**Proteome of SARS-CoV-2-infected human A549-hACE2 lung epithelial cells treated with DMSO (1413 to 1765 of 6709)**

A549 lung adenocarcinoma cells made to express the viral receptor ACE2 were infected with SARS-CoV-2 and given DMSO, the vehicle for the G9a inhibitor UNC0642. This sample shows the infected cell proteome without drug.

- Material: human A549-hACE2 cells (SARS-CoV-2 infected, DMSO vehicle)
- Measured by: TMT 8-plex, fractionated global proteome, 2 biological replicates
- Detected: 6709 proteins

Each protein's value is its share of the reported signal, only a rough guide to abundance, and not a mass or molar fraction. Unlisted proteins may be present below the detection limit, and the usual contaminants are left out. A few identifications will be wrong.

| rank | gene | description | share (%) |
| --- | --- | --- | --- |
| 1413 | DCTN4 | Dynactin subunit 4 | 0.019 |
| 1414 | CSTF3 | Cleavage stimulation factor subunit 3 | 0.019 |
| 1415 | FARSA | Phenylalanine--tRNA ligase alpha subunit | 0.019 |
| 1416 | GALK1 | Galactokinase | 0.019 |
| 1417 | IK | Protein Red | 0.019 |
| 1418 | SIPA1L3 | Signal-induced proliferation-associated 1-like protein 3 | 0.019 |
| 1419 | GRWD1 | Glutamate-rich WD repeat-containing protein 1 | 0.019 |
| 1420 | CLIC4 | Chloride intracellular channel protein 4 | 0.019 |
| 1421 | ARPC5 | Actin-related protein 2/3 complex subunit 5 | 0.019 |
| 1422 | GPS1 | COP9 signalosome complex subunit 1 | 0.019 |
| 1423 | GNE | Bifunctional UDP-N-acetylglucosamine 2-epimerase/N-acetylmannosamine kinase | 0.019 |
| 1424 | WASHC4 | WASH complex subunit 4 | 0.019 |
| 1425 | RPL34 | Large ribosomal subunit protein eL34 | 0.019 |
| 1426 | CHERP | Calcium homeostasis endoplasmic reticulum protein | 0.019 |
| 1427 | FDPS | Farnesyl pyrophosphate synthase | 0.019 |
| 1428 | TBC1D15 | TBC1 domain family member 15 | 0.019 |
| 1429 | ELOC | Elongin-C | 0.019 |
| 1430 | S100A10 | Protein S100-A10 | 0.019 |
| 1431 | RPL30 | Large ribosomal subunit protein eL30 | 0.019 |
| 1432 | ACTR1A | Alpha-centractin | 0.019 |
| 1433 | SRP9 | Signal recognition particle 9 kDa protein | 0.019 |
| 1434 | ACADSB | Short/branched chain specific acyl-CoA dehydrogenase, mitochondrial | 0.019 |
| 1435 | ADAM9 | Disintegrin and metalloproteinase domain-containing protein 9 | 0.019 |
| 1436 | ELOB | Elongin-B | 0.019 |
| 1437 | NOC3L | Nucleolar complex protein 3 homolog | 0.019 |
| 1438 | METAP1 | Methionine aminopeptidase 1 | 0.019 |
| 1439 | MANF | Mesencephalic astrocyte-derived neurotrophic factor | 0.019 |
| 1440 | MRPL37 | Large ribosomal subunit protein mL37 | 0.019 |
| 1441 | DDAH2 | Putative hydrolase DDAH2 | 0.019 |
| 1442 | ESYT2 | Extended synaptotagmin-2 | 0.019 |
| 1443 | GNL2 | Nucleolar GTP-binding protein 2 | 0.019 |
| 1444 | BPNT1 | 3'(2'),5'-bisphosphate nucleotidase 1 | 0.019 |
| 1445 | PRIM1 | DNA primase small subunit | 0.019 |
| 1446 | ARFGAP2 | ADP-ribosylation factor GTPase-activating protein 2 | 0.019 |
| 1447 | NUTF2 | Nuclear transport factor 2 | 0.019 |
| 1448 | YTHDC2 | 3'-5' RNA helicase YTHDC2 | 0.019 |
| 1449 | PRMT3 | Protein arginine N-methyltransferase 3 | 0.019 |
| 1450 | PSMB7 | Proteasome subunit beta type-7 | 0.019 |
| 1451 | PRKAA1 | 5'-AMP-activated protein kinase catalytic subunit alpha-1 | 0.019 |
| 1452 | EIF6 | Eukaryotic translation initiation factor 6 | 0.019 |
| 1453 | ELAC2 | Zinc phosphodiesterase ELAC protein 2 | 0.018 |
| 1454 | RO60 | RNA-binding protein RO60 | 0.018 |
| 1455 | ITPA | Inosine triphosphate pyrophosphatase | 0.018 |
| 1456 | VBP1 | Prefoldin subunit 3 | 0.018 |
| 1457 | DYNC1LI2 | Cytoplasmic dynein 1 light intermediate chain 2 | 0.018 |
| 1458 | EIF3K | Eukaryotic translation initiation factor 3 subunit K | 0.018 |
| 1459 | BAG6 | Large proline-rich protein BAG6 | 0.018 |
| 1460 | GMDS | GDP-mannose 4,6 dehydratase | 0.018 |
| 1461 | TIMM44 | Mitochondrial import inner membrane translocase subunit TIM44 | 0.018 |
| 1462 | CTR9 | RNA polymerase-associated protein CTR9 homolog | 0.018 |
| 1463 | WBP11 | WW domain-binding protein 11 | 0.018 |
| 1464 | SNRPA | U1 small nuclear ribonucleoprotein A | 0.018 |
| 1465 | TBC1D9B | TBC1 domain family member 9B | 0.018 |
| 1466 | SMU1 | WD40 repeat-containing protein SMU1 | 0.018 |
| 1467 | ATG7 | Ubiquitin-like modifier-activating enzyme ATG7 | 0.018 |
| 1468 | ALDH1B1 | Aldehyde dehydrogenase X, mitochondrial | 0.018 |
| 1469 | FOCAD | Focadhesin | 0.018 |
| 1470 | SMARCC1 | SWI/SNF complex subunit SMARCC1 | 0.018 |
| 1471 | PKN2 | Serine/threonine-protein kinase N2 | 0.018 |
| 1472 | XRCC1 | X-ray repair cross complementing 1 | 0.018 |
| 1473 | YTHDF3 | YTH domain-containing family protein 3 | 0.018 |
| 1474 | SCARB2 | Lysosome membrane protein 2 | 0.018 |
| 1475 | ARMT1 | Damage-control phosphatase ARMT1 | 0.018 |
| 1476 | EPS15L1 | Epidermal growth factor receptor substrate 15-like 1 | 0.018 |
| 1477 | ADNP | Activity-dependent neuroprotector homeobox protein | 0.018 |
| 1478 | AIP | AH receptor-interacting protein | 0.018 |
| 1479 | CCDC47 | PAT complex subunit CCDC47 | 0.018 |
| 1480 | LRPAP1 | Alpha-2-macroglobulin receptor-associated protein | 0.018 |
| 1481 | ILK | Scaffold protein ILK | 0.018 |
| 1482 | LARP4 | La-related protein 4 | 0.018 |
| 1483 | FHL2 | Four and a half LIM domains protein 2 | 0.018 |
| 1484 | RETSAT | All-trans-retinol 13,14-reductase | 0.018 |
| 1485 | MYG1 | MYG1 exonuclease | 0.018 |
| 1486 | ELMO2 | Engulfment and cell motility protein 2 | 0.018 |
| 1487 | ZC3H18 | Zinc finger CCCH domain-containing protein 18 | 0.018 |
| 1488 | HBS1L | HBS1-like protein | 0.018 |
| 1489 | GRB2 | Growth factor receptor-bound protein 2 | 0.018 |
| 1490 | EMD | Emerin | 0.018 |
| 1491 | CMAS | N-acylneuraminate cytidylyltransferase | 0.018 |
| 1492 | SUCLG1 | Succinate--CoA ligase [ADP/GDP-forming] subunit alpha, mitochondrial | 0.018 |
| 1493 | ERH | Enhancer of rudimentary homolog | 0.018 |
| 1494 | NOL11 | Nucleolar protein 11 | 0.018 |
| 1495 | PBK | Lymphokine-activated killer T-cell-originated protein kinase | 0.018 |
| 1496 | STK24 | Serine/threonine-protein kinase 24 | 0.018 |
| 1497 | CPSF3 | Cleavage and polyadenylation specificity factor subunit 3 | 0.018 |
| 1498 | PSMD5 | 26S proteasome non-ATPase regulatory subunit 5 | 0.018 |
| 1499 | SEC13 | Protein SEC13 homolog | 0.018 |
| 1500 | POLDIP3 | Polymerase delta-interacting protein 3 | 0.018 |
| 1501 | CUL4A | Cullin-4A | 0.018 |
| 1502 | IGBP1 | Immunoglobulin-binding protein 1 | 0.018 |
| 1503 | EEF1E1 | Eukaryotic translation elongation factor 1 epsilon-1 | 0.018 |
| 1504 | LSM14A | Protein LSM14 homolog A | 0.018 |
| 1505 | RSU1 | Ras suppressor protein 1 | 0.018 |
| 1506 | MIF | Macrophage migration inhibitory factor | 0.018 |
| 1507 | YBX1 | Y-box-binding protein 1 | 0.018 |
| 1508 | RELA | RELA protein | 0.018 |
| 1509 | PSMD10 | 26S proteasome non-ATPase regulatory subunit 10 | 0.018 |
| 1510 | MAP2K2 | Dual specificity mitogen-activated protein kinase kinase 2 | 0.018 |
| 1511 | SMG1 | Serine/threonine-protein kinase SMG1 | 0.018 |
| 1512 | RPS26/RPS26P11 | Small ribosomal subunit protein eS26 | 0.018 |
| 1513 | PKP3 | Plakophilin-3 | 0.018 |
| 1514 | STRBP | Spermatid perinuclear RNA-binding protein | 0.018 |
| 1515 | SBNO1 | Protein strawberry notch homolog 1 | 0.018 |
| 1516 | ITGA6 | Integrin alpha-6 | 0.018 |
| 1517 | TIMM50 | Mitochondrial import inner membrane translocase subunit TIM50 | 0.018 |
| 1518 | DNM2 | Dynamin-2 | 0.018 |
| 1519 | RPL36 | Large ribosomal subunit protein eL36 | 0.018 |
| 1520 | UBQLN1 | Ubiquilin-1 | 0.018 |
| 1521 | MTPN | Myotrophin | 0.018 |
| 1522 | PRRC1 | Protein PRRC1 | 0.018 |
| 1523 | ACAD9 | Complex I assembly factor ACAD9, mitochondrial | 0.018 |
| 1524 | GRIPAP1 | GRIP1-associated protein 1 | 0.018 |
| 1525 | DUT | Deoxyuridine 5'-triphosphate nucleotidohydrolase, mitochondrial | 0.018 |
| 1526 | GLO1 | Lactoylglutathione lyase | 0.018 |
| 1527 | PGRMC2 | Membrane-associated progesterone receptor component 2 | 0.018 |
| 1528 | PATL1 | Protein PAT1 homolog 1 | 0.018 |
| 1529 | CPSF7 | Cleavage and polyadenylation specificity factor subunit 7 | 0.018 |
| 1530 | OCRL | Inositol polyphosphate 5-phosphatase OCRL | 0.018 |
| 1531 | CEMIP2 | Cell surface hyaluronidase CEMIP2 | 0.018 |
| 1532 | NAA10 | N-alpha-acetyltransferase 10 | 0.018 |
| 1533 | GALE | UDP-glucose 4-epimerase | 0.018 |
| 1534 | MRPL39 | Large ribosomal subunit protein mL39 | 0.018 |
| 1535 | UBA5 | Ubiquitin-like modifier-activating enzyme 5 | 0.018 |
| 1536 | HPCAL1 | Hippocalcin-like protein 1 | 0.018 |
| 1537 | CPNE1 | Copine-1 | 0.017 |
| 1538 | LARP4B | La-related protein 4B | 0.017 |
| 1539 | FILIP1 | Filamin-A-interacting protein 1 | 0.017 |
| 1540 | ARFIP1 | Arfaptin-1 | 0.017 |
| 1541 | HGD | Homogentisate 1,2-dioxygenase | 0.017 |
| 1542 | EXOC1 | Exocyst complex component 1 | 0.017 |
| 1543 | SELENBP1 | Methanethiol oxidase | 0.017 |
| 1544 | STRN | Striatin | 0.017 |
| 1545 | PTPN23 | Tyrosine-protein phosphatase non-receptor type 23 | 0.017 |
| 1546 | CPT2 | Carnitine O-palmitoyltransferase 2, mitochondrial | 0.017 |
| 1547 | TRNT1 | CCA tRNA nucleotidyltransferase 1, mitochondrial | 0.017 |
| 1548 | MYO10 | Unconventional myosin-X | 0.017 |
| 1549 | SYNPO | Synaptopodin | 0.017 |
| 1550 | TRIM16 | Tripartite motif-containing protein 16 | 0.017 |
| 1551 | SF3B6 | Splicing factor 3B subunit 6 | 0.017 |
| 1552 | TBRG4 | FAST kinase domain-containing protein 4 | 0.017 |
| 1553 | NUP160 | Nuclear pore complex protein Nup160 | 0.017 |
| 1554 | SCARB1 | Scavenger receptor class B member 1 | 0.017 |
| 1555 | PRKAR2A | cAMP-dependent protein kinase type II-alpha regulatory subunit | 0.017 |
| 1556 | RBM10 | RNA-binding protein 10 | 0.017 |
| 1557 | ABHD10 | Palmitoyl-protein thioesterase ABHD10, mitochondrial | 0.017 |
| 1558 | SNRNP40 | U5 small nuclear ribonucleoprotein 40 kDa protein | 0.017 |
| 1559 | MRPL1 | Large ribosomal subunit protein uL1m | 0.017 |
| 1560 | PTGES2 | Prostaglandin E synthase 2 | 0.017 |
| 1561 | GRSF1 | G-rich sequence factor 1 | 0.017 |
| 1562 | GNA11 | Guanine nucleotide-binding protein subunit alpha-11 | 0.017 |
| 1563 | ATP1B3 | Sodium/potassium-transporting ATPase subunit beta-3 | 0.017 |
| 1564 | DNTTIP2 | Deoxynucleotidyltransferase terminal-interacting protein 2 | 0.017 |
| 1565 | PUS7 | Pseudouridylate synthase 7 homolog | 0.017 |
| 1566 | YME1L1 | ATP-dependent zinc metalloprotease YME1L1 | 0.017 |
| 1567 | PI4KA | Phosphatidylinositol 4-kinase alpha | 0.017 |
| 1568 | TPD52 | Tumor protein D52 | 0.017 |
| 1569 | HELLS | Lymphoid-specific helicase | 0.017 |
| 1570 | SUPV3L1 | ATP-dependent RNA helicase SUPV3L1, mitochondrial | 0.017 |
| 1571 | SORD | Sorbitol dehydrogenase | 0.017 |
| 1572 | MCU | Calcium uniporter protein, mitochondrial | 0.017 |
| 1573 | ABCC3 | ATP-binding cassette sub-family C member 3 | 0.017 |
| 1574 | ABLIM1 | Actin-binding LIM protein 1 | 0.017 |
| 1575 | PDCD5 | Programmed cell death protein 5 | 0.017 |
| 1576 | CAP2 | Adenylyl cyclase-associated protein 2 | 0.017 |
| 1577 | MMS19 | MMS19 nucleotide excision repair protein homolog | 0.017 |
| 1578 | GIGYF2 | GRB10-interacting GYF protein 2 | 0.017 |
| 1579 | PITPNB | Phosphatidylinositol transfer protein beta isoform | 0.017 |
| 1580 | TBL1XR1 | F-box-like/WD repeat-containing protein TBL1XR1 | 0.017 |
| 1581 | CPSF6 | Cleavage and polyadenylation specificity factor subunit 6 | 0.017 |
| 1582 | SF1 | Splicing factor 1 | 0.017 |
| 1583 | ACTL6A | Actin-like protein 6A | 0.017 |
| 1584 | ANP32E | Acidic leucine-rich nuclear phosphoprotein 32 family member E | 0.017 |
| 1585 | HMOX2 | Heme oxygenase 2 | 0.017 |
| 1586 | FNBP1 | Formin-binding protein 1 | 0.017 |
| 1587 | SH3PXD2B | SH3 and PX domain-containing protein 2B | 0.017 |
| 1588 | SMS | Spermine synthase | 0.017 |
| 1589 | NUP188 | Nucleoporin NUP188 | 0.017 |
| 1590 | RBM12 | RNA-binding protein 12 | 0.017 |
| 1591 | LARP7 | La-related protein 7 | 0.017 |
| 1592 | CLMN | Calmin | 0.017 |
| 1593 | SUGT1 | Protein SGT1 homolog | 0.017 |
| 1594 | RABGAP1 | Rab GTPase-activating protein 1 | 0.017 |
| 1595 | CHMP4A | Charged multivesicular body protein 4A | 0.017 |
| 1596 | DDX50 | ATP-dependent RNA helicase DDX50 | 0.017 |
| 1597 | NHLRC2 | NHL repeat-containing protein 2 | 0.017 |
| 1598 | PFN2 | Profilin | 0.017 |
| 1599 | NUFIP2 | FMR1-interacting protein NUFIP2 | 0.017 |
| 1600 | CWF19L1 | CWF19-like protein 1 | 0.017 |
| 1601 | EXOC7 | Exocyst complex component 7 | 0.017 |
| 1602 | MTHFD2 | Bifunctional methylenetetrahydrofolate dehydrogenase/cyclohydrolase, mitochondrial | 0.017 |
| 1603 | ACOT7 | Cytosolic acyl coenzyme A thioester hydrolase | 0.017 |
| 1604 | ERP44 | Endoplasmic reticulum resident protein 44 | 0.017 |
| 1605 | ARHGAP35 | Rho GTPase-activating protein 35 | 0.017 |
| 1606 | RPL31 | Large ribosomal subunit protein eL31 | 0.017 |
| 1607 | RABGGTA | Geranylgeranyl transferase type-2 subunit alpha | 0.017 |
| 1608 | PEDS1-UBE2V1 | HCG2044781 | 0.017 |
| 1609 | MIPEP | Mitochondrial intermediate peptidase | 0.017 |
| 1610 | ARIH1 | E3 ubiquitin-protein ligase ARIH1 | 0.017 |
| 1611 | PMPCA | Mitochondrial-processing peptidase subunit alpha | 0.017 |
| 1612 | SSR1 | Translocon-associated protein subunit alpha | 0.017 |
| 1613 | BMS1 | Ribosome biogenesis protein BMS1 homolog | 0.017 |
| 1614 | APP | Amyloid-beta precursor protein | 0.017 |
| 1615 | GOLGA5 | Golgin subfamily A member 5 | 0.017 |
| 1616 | COX6B1 | Cytochrome c oxidase subunit 6B1 | 0.017 |
| 1617 | GLDC | Glycine dehydrogenase (decarboxylating), mitochondrial | 0.017 |
| 1618 | GTF3C4 | General transcription factor 3C polypeptide 4 | 0.017 |
| 1619 | PSPH | Phosphoserine phosphatase | 0.017 |
| 1620 | RAE1 | mRNA export factor RAE1 | 0.017 |
| 1621 | EIF4E | Eukaryotic translation initiation factor 4E | 0.017 |
| 1622 | NEK9 | Serine/threonine-protein kinase Nek9 | 0.017 |
| 1623 | RPL27A | Large ribosomal subunit protein uL15 | 0.017 |
| 1624 | BPTF | Nucleosome-remodeling factor subunit BPTF | 0.017 |
| 1625 | SKIC8 | Superkiller complex protein 8 | 0.017 |
| 1626 | CYC1 | Cytochrome c1, heme protein, mitochondrial | 0.017 |
| 1627 | AQR | RNA helicase aquarius | 0.017 |
| 1628 | TFPI2 | Tissue factor pathway inhibitor 2 | 0.017 |
| 1629 | CLPB | Mitochondrial disaggregase | 0.017 |
| 1630 | OXSR1 | Serine/threonine-protein kinase OSR1 | 0.017 |
| 1631 | MRPS5 | Small ribosomal subunit protein uS5m | 0.017 |
| 1632 | NIFK | MKI67 FHA domain-interacting nucleolar phosphoprotein | 0.017 |
| 1633 | COPS5 | COP9 signalosome complex subunit 5 | 0.017 |
| 1634 | G3BP2 | Ras GTPase-activating protein-binding protein 2 | 0.017 |
| 1635 | NAE1 | NEDD8-activating enzyme E1 regulatory subunit | 0.017 |
| 1636 | THOC1 | THO complex subunit 1 | 0.017 |
| 1637 | MAT2B | Methionine adenosyltransferase 2 subunit beta | 0.017 |
| 1638 | MVD | Diphosphomevalonate decarboxylase | 0.017 |
| 1639 | PFKFB3 | 6-phosphofructo-2-kinase/fructose-2,6-bisphosphatase 3 | 0.017 |
| 1640 | MYH14 | Myosin-14 | 0.017 |
| 1641 | ERBIN | Erbin | 0.017 |
| 1642 | TSFM | Elongation factor Ts, mitochondrial | 0.016 |
| 1643 | PFDN6 | Prefoldin subunit 6 | 0.016 |
| 1644 | RPLP1 | Large ribosomal subunit protein P1 | 0.016 |
| 1645 | CTSB | Cathepsin B | 0.016 |
| 1646 | SLC25A1 | Tricarboxylate transport protein, mitochondrial | 0.016 |
| 1647 | PAFAH1B3 | Platelet-activating factor acetylhydrolase IB subunit alpha1 | 0.016 |
| 1648 | THUMPD1 | THUMP domain-containing protein 1 | 0.016 |
| 1649 | HINT1 | Adenosine 5'-monophosphoramidase HINT1 | 0.016 |
| 1650 | NT5DC1 | 5'-nucleotidase domain-containing protein 1 | 0.016 |
| 1651 | INPPL1 | Phosphatidylinositol 3,4,5-trisphosphate 5-phosphatase 2 | 0.016 |
| 1652 | VWA8 | von Willebrand factor A domain-containing protein 8 | 0.016 |
| 1653 | COPS6 | COP9 signalosome complex subunit 6 | 0.016 |
| 1654 | PRSS23 | Serine protease 23 | 0.016 |
| 1655 | PITPNA | Phosphatidylinositol transfer protein alpha isoform | 0.016 |
| 1656 | THADA | tRNA (32-2'-O)-methyltransferase regulator THADA | 0.016 |
| 1657 | RRM2 | Ribonucleoside-diphosphate reductase subunit M2 | 0.016 |
| 1658 | MAP2K1 | Dual specificity mitogen-activated protein kinase kinase 1 | 0.016 |
| 1659 | MDN1 | Midasin | 0.016 |
| 1660 | NIF3L1 | NIF3-like protein 1 | 0.016 |
| 1661 | DCTPP1 | dCTP pyrophosphatase 1 | 0.016 |
| 1662 | FAM98B | Protein FAM98B | 0.016 |
| 1663 | CLTA | Clathrin light chain A | 0.016 |
| 1664 | EPS15 | Epidermal growth factor receptor substrate 15 | 0.016 |
| 1665 | NOL6 | Nucleolar protein 6 | 0.016 |
| 1666 | ERAP1 | Endoplasmic reticulum aminopeptidase 1 | 0.016 |
| 1667 | PAK4 | Serine/threonine-protein kinase PAK 4 | 0.016 |
| 1668 | PMPCB | Mitochondrial-processing peptidase subunit beta | 0.016 |
| 1669 | ACSS2 | Acetyl-coenzyme A synthetase, cytoplasmic | 0.016 |
| 1670 | MRC2 | C-type mannose receptor 2 | 0.016 |
| 1671 | PTPRJ | Receptor-type tyrosine-protein phosphatase eta | 0.016 |
| 1672 | RPL27 | Large ribosomal subunit protein eL27 | 0.016 |
| 1673 | GNPDA1 | Glucosamine-6-phosphate deaminase 1 | 0.016 |
| 1674 | UBE2K | Ubiquitin-conjugating enzyme E2 K | 0.016 |
| 1675 | GIT1 | ARF GTPase-activating protein GIT1 | 0.016 |
| 1676 | GPKOW | G-patch domain and KOW motifs-containing protein | 0.016 |
| 1677 | PLRG1 | Pleiotropic regulator 1 | 0.016 |
| 1678 | MYO15B | Unconventional myosin-XVB | 0.016 |
| 1679 | SEPTIN10 | Septin-10 | 0.016 |
| 1680 | COPS3 | COP9 signalosome complex subunit 3 | 0.016 |
| 1681 | EIF1 | Eukaryotic translation initiation factor 1 | 0.016 |
| 1682 | PSMB2 | Proteasome subunit beta type-2 | 0.016 |
| 1683 | WDR33 | pre-mRNA 3' end processing protein WDR33 | 0.016 |
| 1684 | VPS29 | Vacuolar protein sorting-associated protein 29 | 0.016 |
| 1685 | PNPLA6 | Patatin-like phospholipase domain-containing protein 6 | 0.016 |
| 1686 | CAMK1D | Calcium/calmodulin-dependent protein kinase type 1D | 0.016 |
| 1687 | DHRS7 | Dehydrogenase/reductase SDR family member 7 | 0.016 |
| 1688 | TNS4 | Tensin-4 | 0.016 |
| 1689 | CD9 | CD9 antigen | 0.016 |
| 1690 | SNTB2 | Beta-2-syntrophin | 0.016 |
| 1691 | AGFG1 | Arf-GAP domain and FG repeat-containing protein 1 | 0.016 |
| 1692 | ELP1 | Elongator complex protein 1 | 0.016 |
| 1693 | CASP7 | Caspase-7 | 0.016 |
| 1694 | FNDC3A | Fibronectin type-III domain-containing protein 3A | 0.016 |
| 1695 | NEDD4L | E3 ubiquitin-protein ligase NEDD4-like | 0.016 |
| 1696 | ECI2 | Enoyl-CoA delta isomerase 2 | 0.016 |
| 1697 | MTCH2 | Mitochondrial carrier homolog 2 | 0.016 |
| 1698 | PAPSS1 | Bifunctional 3'-phosphoadenosine 5'-phosphosulfate synthase 1 | 0.016 |
| 1699 | PCMT1 | Protein-L-isoaspartate(D-aspartate) O-methyltransferase | 0.016 |
| 1700 | PRPF4 | U4/U6 small nuclear ribonucleoprotein Prp4 | 0.016 |
| 1701 | GNA13 | Guanine nucleotide-binding protein subunit alpha-13 | 0.016 |
| 1702 | GGCT | Gamma-glutamylcyclotransferase | 0.016 |
| 1703 | PGP | Glycerol-3-phosphate phosphatase | 0.016 |
| 1704 | CCDC43 | Coiled-coil domain-containing protein 43 | 0.016 |
| 1705 | TMX3 | Protein disulfide-isomerase TMX3 | 0.016 |
| 1706 | UFD1 | Ubiquitin recognition factor in ER-associated degradation protein 1 | 0.016 |
| 1707 | MRPL15 | Large ribosomal subunit protein uL15m | 0.016 |
| 1708 | RPS27 | Small ribosomal subunit protein eS27 | 0.016 |
| 1709 | RRS1 | Ribosome biogenesis regulatory protein homolog | 0.016 |
| 1710 | GOLPH3 | Golgi phosphoprotein 3 | 0.016 |
| 1711 | LIMS1 | LIM and senescent cell antigen-like-containing domain protein 1 | 0.016 |
| 1712 | YKT6 | Synaptobrevin homolog YKT6 | 0.016 |
| 1713 | GSTK1 | Glutathione S-transferase kappa 1 | 0.016 |
| 1714 | CASK | Peripheral plasma membrane protein CASK | 0.016 |
| 1715 | UBA3 | NEDD8-activating enzyme E1 catalytic subunit | 0.016 |
| 1716 | CD59 | CD59 glycoprotein | 0.016 |
| 1717 | MCTS1/MCTS2 | Malignant T-cell-amplified sequence 1 | 0.016 |
| 1718 | FNDC3B | Fibronectin type III domain-containing protein 3B | 0.016 |
| 1719 | TATDN1 | Deoxyribonuclease TATDN1 | 0.016 |
| 1720 | DDX39A | ATP-dependent RNA helicase DDX39A | 0.016 |
| 1721 | PTGFRN | Prostaglandin F2 receptor negative regulator | 0.016 |
| 1722 | DIP2B | Disco-interacting protein 2 homolog B | 0.016 |
| 1723 | CPOX | Oxygen-dependent coproporphyrinogen-III oxidase, mitochondrial | 0.016 |
| 1724 | SF3A3 | Splicing factor 3A subunit 3 | 0.016 |
| 1725 | RWDD1 | RWD domain-containing protein 1 | 0.016 |
| 1726 | CC2D1A | Coiled-coil and C2 domain-containing protein 1A | 0.016 |
| 1727 | SDHB | Succinate dehydrogenase [ubiquinone] iron-sulfur subunit, mitochondrial | 0.016 |
| 1728 | LRRC40 | Leucine-rich repeat-containing protein 40 | 0.016 |
| 1729 | KIF13A | Kinesin-like protein KIF13A | 0.016 |
| 1730 | UBE2Z | Ubiquitin-conjugating enzyme E2 Z | 0.016 |
| 1731 | RPS28 | Small ribosomal subunit protein eS28 | 0.016 |
| 1732 | SPTLC1 | Serine palmitoyltransferase 1 | 0.016 |
| 1733 | PNKP | Bifunctional polynucleotide phosphatase/kinase | 0.016 |
| 1734 | ARL8B | ADP-ribosylation factor-like protein 8B | 0.016 |
| 1735 | KIFBP | KIF-binding protein | 0.016 |
| 1736 | PPP1R9B | Neurabin-2 | 0.016 |
| 1737 | CISD2 | CDGSH iron-sulfur domain-containing protein 2 | 0.016 |
| 1738 | DAZAP1 | DAZ-associated protein 1 | 0.016 |
| 1739 | ARFGAP3 | ADP-ribosylation factor GTPase-activating protein 3 | 0.016 |
| 1740 | NDUFB10 | NADH dehydrogenase [ubiquinone] 1 beta subcomplex subunit 10 | 0.016 |
| 1741 | OCIAD1 | OCIA domain-containing protein 1 | 0.016 |
| 1742 | DERA | Deoxyribose-phosphate aldolase | 0.016 |
| 1743 | CSNK2A1/CSNK2A3 | Casein kinase II subunit alpha | 0.016 |
| 1744 | UTP6 | U3 small nucleolar RNA-associated protein 6 homolog | 0.016 |
| 1745 | ANKLE2 | Ankyrin repeat and LEM domain-containing protein 2 | 0.016 |
| 1746 | PSMD9 | 26S proteasome non-ATPase regulatory subunit 9 | 0.016 |
| 1747 | CDC27 | Cell division cycle protein 27 homolog | 0.016 |
| 1748 | KIF1B | Kinesin-like protein KIF1B | 0.015 |
| 1749 | GNPAT | Dihydroxyacetone phosphate acyltransferase | 0.015 |
| 1750 | PDE4D | 3',5'-cyclic-AMP phosphodiesterase 4D | 0.015 |
| 1751 | TXNDC17 | Thioredoxin domain-containing protein 17 | 0.015 |
| 1752 | PARD3 | Partitioning defective 3 homolog | 0.015 |
| 1753 | MRPS31 | Small ribosomal subunit protein mS31 | 0.015 |
| 1754 | RBBP7 | Histone-binding protein RBBP7 | 0.015 |
| 1755 | GPD1L | Glycerol-3-phosphate dehydrogenase 1-like protein | 0.015 |
| 1756 | FAM107B | Protein FAM107B | 0.015 |
| 1757 | CIRBP | Cold-inducible RNA-binding protein | 0.015 |
| 1758 | PHIP | PH-interacting protein | 0.015 |
| 1759 | DNAJC8 | DnaJ homolog subfamily C member 8 | 0.015 |
| 1760 | PFKL | ATP-dependent 6-phosphofructokinase, liver type | 0.015 |
| 1761 | NOP14 | Nucleolar protein 14 | 0.015 |
| 1762 | FADS1 | Acyl-CoA (8-3)-desaturase | 0.015 |
| 1763 | MRPL19 | Large ribosomal subunit protein bL19m | 0.015 |
| 1764 | SLIRP | SRA stem-loop-interacting RNA-binding protein, mitochondrial | 0.015 |
| 1765 | COQ8B | Atypical kinase COQ8B, mitochondrial | 0.015 |